Neurospora crassa Thiamine-4 (thi-4)

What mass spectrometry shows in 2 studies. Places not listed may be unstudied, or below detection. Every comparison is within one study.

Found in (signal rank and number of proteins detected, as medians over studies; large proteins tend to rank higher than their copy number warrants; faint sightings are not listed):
  cultured cells — rank 1400 of 3600 (1 study)
  conidia — rank 2000 of 3600 (1 study)
  mycelium — rank 2400 of 3600 (1 study)